== Chlorocebus sabaeus Origin recognition complex subunit 3 (ORC3) ==

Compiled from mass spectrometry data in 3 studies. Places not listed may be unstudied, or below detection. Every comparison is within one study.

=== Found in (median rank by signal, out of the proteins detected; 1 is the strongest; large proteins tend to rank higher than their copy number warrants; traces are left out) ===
• COS-7 cells [no. 2100 of 7900 (1 study)]
• Vero E6 cells [no. 2700 of 5100 (2 studies, 2100 to 3300)]
• Vero E6 cells (Chlorocebus sabaeus with Severe acute respiratory syndrome coronavirus 2) [no. 2900 of 5200 (2 studies, 2400 to 3400)]